Title: Bacillus subtilis Uncharacterized protein YbcI (ybcI) [O34380]

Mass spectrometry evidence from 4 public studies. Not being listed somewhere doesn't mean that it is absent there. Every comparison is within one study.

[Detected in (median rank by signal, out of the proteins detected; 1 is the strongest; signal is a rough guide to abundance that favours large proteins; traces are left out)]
• cultured cells — #800 of 1900 (2 studies, 670 to 920)
• spores — #970 of 1800 (1 study)
• pellicle biofilm — #1300 of 2500 (1 study)

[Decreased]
• Bacillus subtilis PY79 wild-type cells; 3% ethanol (60 min) vs untreated: 1.7× (n=3)
• pellicle biofilm of Bacillus subtilis NCIB 3610; 20 h vs 8 h of biofilm growth: 2× (n=3)